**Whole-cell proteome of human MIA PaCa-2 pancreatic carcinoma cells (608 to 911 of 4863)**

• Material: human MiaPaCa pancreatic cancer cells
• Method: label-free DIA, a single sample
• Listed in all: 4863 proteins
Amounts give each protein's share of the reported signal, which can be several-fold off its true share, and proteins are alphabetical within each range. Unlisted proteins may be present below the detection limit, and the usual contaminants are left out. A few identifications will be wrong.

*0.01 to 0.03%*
ABCF2 (ATP-binding cassette sub-family F member 2); ABHD14B (Putative protein-lysine deacylase ABHD14B); ACAA2 (3-ketoacyl-CoA thiolase, mitochondrial); ACAD9 (Complex I assembly factor ACAD9, mitochondrial); ACIN1 (Apoptotic chromatin condensation inducer in the nucleus); ACOT9 (Acyl-coenzyme A thioesterase 9, mitochondrial); ADAR (Double-stranded RNA-specific adenosine deaminase); ADH5 (Alcohol dehydrogenase class-3); ADI1 (Acireductone dioxygenase); ADIRF (Adipogenesis regulatory factor); AFG3L2 (Mitochondrial inner membrane m-AAA protease component AFG3L2).
AHCYL1 (S-adenosylhomocysteine hydrolase-like protein 1); AIMP1 (Aminoacyl tRNA synthase complex-interacting multifunctional protein 1); AK2 (Adenylate kinase 2, mitochondrial); ALDH9A1 (4-trimethylaminobutyraldehyde dehydrogenase); ALDOC (Fructose-bisphosphate aldolase C); ANXA7 (Annexin A7); AP1G1 (AP-1 complex subunit gamma-1); AP2M1 (AP-2 complex subunit mu); AP3D1 (AP-3 complex subunit delta-1); APEX1 (DNA repair nuclease/redox regulator APEX1); API5 (Apoptosis inhibitor 5).
APMAP (Adipocyte plasma membrane-associated protein); ARCN1 (Coatomer subunit delta); ARF3 (ADP-ribosylation factor 3); ARF6 (ADP-ribosylation factor 6); ARPC3 (Actin-related protein 2/3 complex subunit 3); ATAD3A (ATPase family AAA domain-containing protein 3A); ATP2B4 (Plasma membrane calcium-transporting ATPase 4); ATP5PD (ATP synthase peripheral stalk subunit d, mitochondrial); ATP6V1A (V-type proton ATPase catalytic subunit A); ATP6V1B2 (V-type proton ATPase subunit B, brain isoform); B2M (Beta-2-microglobulin).
BCLAF1 (Bcl-2-associated transcription factor 1); BOLA2 (BolA-like protein 2); BRIX1 (Ribosome biogenesis protein BRX1 homolog); BTF3 (Transcription factor BTF3); BUB3 (Mitotic checkpoint protein BUB3); BZW1 (eIF5-mimic protein 2); BZW2 (eIF5-mimic protein 1); CBX3 (Chromobox protein homolog 3); CCAR2 (Cell cycle and apoptosis regulator protein 2); CDC42 (Cell division control protein 42 homolog); CDC5L (Cell division cycle 5-like protein).
CDK1 (Cyclin-dependent kinase 1); CDV3 (Protein CDV3 homolog); CHCHD3 (MICOS complex subunit MIC19); CHD4 (Chromodomain-helicase-DNA-binding protein 4); CKAP5 (Cytoskeleton-associated protein 5); CLIC4 (Chloride intracellular channel protein 4); CLTA (Clathrin light chain A); CLUH (Clustered mitochondria protein homolog); CNBP (CCHC-type zinc finger nucleic acid binding protein); COLGALT1 (Procollagen galactosyltransferase 1); COMT (Catechol O-methyltransferase).
COPG1 (Coatomer subunit gamma-1); CORO1B (Coronin-1B); CORO1C (Coronin-1C); COX6B1 (Cytochrome c oxidase subunit 6B1); CRYZ (Quinone oxidoreductase); CSDE1 (Cold shock domain-containing protein E1); CSNK2A1 (Casein kinase II subunit alpha); CSNK2B (Casein kinase II subunit beta); CTPS1 (CTP synthase 1); CTSB (Cathepsin B); CUL4B (Cullin-4B).
CYB5R3 (NADH-cytochrome b5 reductase 3); CYFIP1 (Cytoplasmic FMR1-interacting protein 1); DCTN1 (Dynactin subunit 1); DDX18 (ATP-dependent RNA helicase DDX18); DDX42 (ATP-dependent RNA helicase DDX42); DDX46 (Probable ATP-dependent RNA helicase DDX46); DDX47 (Probable ATP-dependent RNA helicase DDX47); DDX6 (Probable ATP-dependent RNA helicase DDX6); DEK (Protein DEK); DIAPH1 (Protein diaphanous homolog 1); DKC1 (H/ACA ribonucleoprotein complex subunit DKC1).
DLAT (Dihydrolipoyllysine-residue acetyltransferase component of pyruvate dehydrogenase complex, mitochondrial); DLST (Dihydrolipoyllysine-residue succinyltransferase component of 2-oxoglutarate dehydrogenase complex, mitochondrial); DNAJA2 (DnaJ homolog subfamily A member 2); DNAJB1 (DnaJ homolog subfamily B member 1); DNAJC7 (DnaJ homolog subfamily C member 7); DNAJC8 (DnaJ homolog subfamily C member 8); DNM2 (Dynamin-2); DYNC1I2 (Cytoplasmic dynein 1 intermediate chain 2); EDC4 (Enhancer of mRNA-decapping protein 4); EGFR (Epidermal growth factor receptor); EIF1AY (Eukaryotic translation initiation factor 1A, Y-chromosomal).
EIF3D (Eukaryotic translation initiation factor 3 subunit D); EIF3F (Eukaryotic translation initiation factor 3 subunit F); EIF3G (Eukaryotic translation initiation factor 3 subunit G); EIF3H (Eukaryotic translation initiation factor 3 subunit H); EIF3M (Eukaryotic translation initiation factor 3 subunit M); EIF4G2 (Eukaryotic translation initiation factor 4 gamma 2); EIF5 (Eukaryotic translation initiation factor 5); ELOC (Elongin-C); EPB41L2 (Band 4.1-like protein 2); ERH (Enhancer of rudimentary homolog); ERMP1 (Endoplasmic reticulum metallopeptidase 1).
ERO1A (ERO1-like protein alpha); ERP29 (Endoplasmic reticulum resident protein 29); ERP44 (Endoplasmic reticulum resident protein 44); ESD (S-formylglutathione hydrolase); FAM120A (Constitutive coactivator of PPAR-gamma-like protein 1); FARSA (Phenylalanine--tRNA ligase alpha subunit); FDPS (Farnesyl pyrophosphate synthase); FEN1 (Flap endonuclease 1); FH (Fumarate hydratase, mitochondrial); FKBP10 (Peptidyl-prolyl cis-trans isomerase FKBP10); FKBP1A (Peptidyl-prolyl cis-trans isomerase FKBP1A).
FLII (Protein flightless-1 homolog); FUBP3 (Far upstream element-binding protein 3); FUS (RNA-binding protein FUS); GAPVD1 (GTPase-activating protein and VPS9 domain-containing protein 1); GATD3B (Putative glutamine amidotransferase-like class 1 domain-containing protein 3B, mitochondrial); GBE1 (1,4-alpha-glucan-branching enzyme); GLG1 (Golgi apparatus protein 1); GLOD4 (Glyoxalase domain-containing protein 4); GLRX3 (Glutaredoxin-3); GNAI2 (Guanine nucleotide-binding protein G(i) subunit alpha-2); GOT1 (Aspartate aminotransferase, cytoplasmic).
GPRC5A (Retinoic acid-induced protein 3); GRHPR (Glyoxylate reductase/hydroxypyruvate reductase); GSN (Gelsolin); GSS (Glutathione synthetase); GTPBP4 (GTP-binding protein 4); H2AZ1 (Histone H2A.Z); HDAC2 (Histone deacetylase 2); HEXB (Beta-hexosaminidase subunit beta); HNRNPDL (Heterogeneous nuclear ribonucleoprotein D-like); HNRNPH3 (Heterogeneous nuclear ribonucleoprotein H3); HNRNPUL1 (Heterogeneous nuclear ribonucleoprotein U-like protein 1).
HP1BP3 (Heterochromatin protein 1-binding protein 3); HUWE1 (E3 ubiquitin-protein ligase HUWE1); IDH1 (Isocitrate dehydrogenase [NADP] cytoplasmic); IGF2BP2 (Insulin-like growth factor 2 mRNA-binding protein 2); IPO5 (Importin-5); ITGA3 (Integrin alpha-3); JPT1 (Jupiter microtubule associated homolog 1); LAP3 (Cytosol aminopeptidase); LARP1 (La-related protein 1); LETM1 (Mitochondrial proton/calcium exchanger protein); LMAN2 (Vesicular integral-membrane protein VIP36).
MAGOH (Protein mago nashi homolog); MAP2K2 (Dual specificity mitogen-activated protein kinase kinase 2); MARS1 (Methionine--tRNA ligase, cytoplasmic); MCCC2 (Methylcrotonoyl-CoA carboxylase beta chain, mitochondrial); MCTS1 (Malignant T-cell-amplified sequence 1); ME2 (NAD-dependent malic enzyme, mitochondrial); MRPL17 (Large ribosomal subunit protein bL17m); MSH2 (DNA mismatch repair protein Msh2); MT-CO2 (Cytochrome c oxidase subunit 2); MT2A (Metallothionein-2); MTCH2 (Mitochondrial carrier homolog 2).
MTPN (Myotrophin); MYL12B (Myosin regulatory light chain 12B); MYO18A (Unconventional myosin-XVIIIa); NAA10 (N-alpha-acetyltransferase 10); NAP1L1 (Nucleosome assembly protein 1-like 1); NCEH1 (Neutral cholesterol ester hydrolase 1); NCKAP1 (Nck-associated protein 1); NDUFS2 (NADH dehydrogenase [ubiquinone] iron-sulfur protein 2, mitochondrial); NIBAN2 (Protein Niban 2); NOP2 (28S rRNA (cytosine(4447)-C(5))-methyltransferase); NSF (Vesicle-fusing ATPase).
NSUN2 (RNA cytosine C(5)-methyltransferase NSUN2); NUDT5 (ADP-sugar pyrophosphatase); NUP155 (Nuclear pore complex protein Nup155); NUP205 (Nuclear pore complex protein Nup205); NUP98 (Nuclear pore complex protein Nup98-Nup96); OTUB1 (Ubiquitin thioesterase OTUB1); PABPC4 (Polyadenylate-binding protein 4); PABPN1 (Polyadenylate-binding protein 2); PAFAH1B1 (Platelet-activating factor acetylhydrolase IB subunit beta); PCBP2 (Poly(rC)-binding protein 2); PCK2 (Phosphoenolpyruvate carboxykinase [GTP], mitochondrial).
PCMT1 (Protein-L-isoaspartate(D-aspartate) O-methyltransferase); PDAP1 (28 kDa heat- and acid-stable phosphoprotein); PDCD6 (Programmed cell death protein 6); PFAS (Phosphoribosylformylglycinamidine synthase); PFKM (ATP-dependent 6-phosphofructokinase, muscle type); PGRMC1 (Membrane-associated progesterone receptor component 1); PITRM1 (Presequence protease, mitochondrial); PNN (Pinin); POR (NADPH--cytochrome P450 reductase); PPA2 (Inorganic pyrophosphatase 2, mitochondrial); PPM1G (Protein phosphatase 1G).
PPP2R2A (Serine/threonine-protein phosphatase 2A 55 kDa regulatory subunit B alpha isoform); PRDX4 (Peroxiredoxin-4); PRMT5 (Protein arginine N-methyltransferase 5); PRPF6 (Pre-mRNA-processing factor 6); PSMB4 (Proteasome subunit beta type-4); PSMB6 (Proteasome subunit beta type-6); PSMC4 (26S proteasome regulatory subunit 6B); PSMD12 (26S proteasome non-ATPase regulatory subunit 12); PSMD5 (26S proteasome non-ATPase regulatory subunit 5); PSMD7 (26S proteasome non-ATPase regulatory subunit 7); PSMD8 (26S proteasome non-ATPase regulatory subunit 8).
PSME2 (Proteasome activator complex subunit 2); PTMS (Parathymosin); PUF60 (Poly(U)-binding-splicing factor PUF60); RAB10 (Ras-related protein Rab-10); RAB14 (Ras-related protein Rab-14); RAD23B (UV excision repair protein RAD23 homolog B); RAD50 (DNA repair protein RAD50); RANGAP1 (Ran GTPase-activating protein 1); RBBP4 (Histone-binding protein RBBP4); RBM12 (RNA-binding protein 12); RBM14 (RNA-binding protein 14).
RBM25 (RNA-binding protein 25); RBM39 (RNA-binding protein 39); RBM8A (RNA-binding protein 8A); RCC1 (Regulator of chromosome condensation); RCC2 (Protein RCC2); RNF213 (E3 ubiquitin-protein ligase RNF213); RNPEP (Aminopeptidase B); RPL35 (Large ribosomal subunit protein uL29); RPL36 (Large ribosomal subunit protein eL36); RPN2 (Dolichyl-diphosphooligosaccharide--protein glycosyltransferase subunit 2); RPS26 (Small ribosomal subunit protein eS26).
RPS29 (Small ribosomal subunit protein uS14); RPS6KA3 (Ribosomal protein S6 kinase alpha-3); RRBP1 (Ribosome-binding protein 1); RRM1 (Ribonucleoside-diphosphate reductase large subunit); RRP12 (RRP12-like protein); RTCB (RNA-splicing ligase RtcB homolog); S100A10 (Protein S100-A10); SAE1 (SUMO-activating enzyme subunit 1); SAFB (Scaffold attachment factor B1); SAR1A (Small COPII coat GTPase SAR1A); SART3 (Spliceosome associated factor 3, U4/U6 recycling protein).
SEC22B (Vesicle-trafficking protein SEC22b); SEPTIN11 (Septin-11); SERPINB1 (Leukocyte elastase inhibitor); SF3A3 (Splicing factor 3A subunit 3); SFXN1 (Sideroflexin-1); SH3BGRL3 (SH3 domain-binding glutamic acid-rich-like protein 3); SKP1 (S-phase kinase-associated protein 1); SLC3A2 (Amino acid transporter heavy chain SLC3A2); SMC1A (Structural maintenance of chromosomes protein 1A); SMC3 (Structural maintenance of chromosomes protein 3); SMC4 (Structural maintenance of chromosomes protein 4).
SMU1 (WD40 repeat-containing protein SMU1); SNX2 (Sorting nexin-2); SNX3 (Sorting nexin-3); SORD (Sorbitol dehydrogenase); SPAG9 (C-Jun-amino-terminal kinase-interacting protein 4); SRM (Spermidine synthase); SRRM2 (Serine/arginine repetitive matrix protein 2); SRRT (Serrate RNA effector molecule homolog); SRSF3 (Serine/arginine-rich splicing factor 3); SRSF6 (Serine/arginine-rich splicing factor 6); SRSF9 (Serine/arginine-rich splicing factor 9).
SSBP1 (Single-stranded DNA-binding protein, mitochondrial); SSR4 (Translocon-associated protein subunit delta); STAT1 (Signal transducer and activator of transcription 1-alpha/beta); STAT3 (Signal transducer and activator of transcription 3); STT3A (Dolichyl-diphosphooligosaccharide--protein glycosyltransferase subunit STT3A); SUCLG2 (Succinate--CoA ligase [GDP-forming] subunit beta, mitochondrial); SUMO2 (Small ubiquitin-related modifier 2); SUMO3 (Small ubiquitin-related modifier 3); TARDBP (TAR DNA-binding protein 43); TBRG4 (FAST kinase domain-containing protein 4); TCERG1 (Transcription elongation regulator 1).
TECR (Very-long-chain enoyl-CoA reductase); THOC3 (THO complex subunit 3); TIMM44 (Mitochondrial import inner membrane translocase subunit TIM44); TMED10 (Transmembrane emp24 domain-containing protein 10); TNPO1 (Transportin-1); TOMM40 (Mitochondrial import receptor subunit TOM40 homolog); TOMM70 (Mitochondrial import receptor subunit TOM70); TOP2A (DNA topoisomerase 2-alpha); TP53 (Cellular tumor antigen p53); TRIM25 (E3 ubiquitin/ISG15 ligase TRIM25); TRIP13 (Pachytene checkpoint protein 2 homolog).
TSN (Translin); TTLL12 (Tubulin--tyrosine ligase-like protein 12); TUBB2B (Tubulin beta-2B chain); TXNDC17 (Thioredoxin domain-containing protein 17); TXNL1 (Thioredoxin-like protein 1); UBA6 (Ubiquitin-like modifier-activating enzyme 6); UBAP2L (Ubiquitin-associated protein 2-like); UBE2I (SUMO-conjugating enzyme UBC9); UBE2N (Ubiquitin-conjugating enzyme E2 N); UBE2V2 (Ubiquitin-conjugating enzyme E2 variant 2); UBQLN1 (Ubiquilin-1).
UGGT1 (UDP-glucose:glycoprotein glucosyltransferase 1); UMPS (Uridine 5'-monophosphate synthase); UPF1 (Regulator of nonsense transcripts 1); UQCRFS1 (Cytochrome b-c1 complex subunit Rieske, mitochondrial); UQCRH (Cytochrome b-c1 complex subunit 6, mitochondrial); USP14 (Ubiquitin carboxyl-terminal hydrolase 14); USP5 (Ubiquitin carboxyl-terminal hydrolase 5); VASP (Vasodilator-stimulated phosphoprotein); VAT1 (Synaptic vesicle membrane protein VAT-1 homolog); VPS26A (Vacuolar protein sorting-associated protein 26A); VPS29 (Vacuolar protein sorting-associated protein 29).
WDR12 (Ribosome biogenesis protein WDR12); WDR3 (WD repeat-containing protein 3); WDR5 (WD repeat-containing protein 5); XPO7 (Exportin-7); YWHAH (14-3-3 protein eta); ZMPSTE24 (CAAX prenyl protease 1 homolog); ZYX (Zyxin).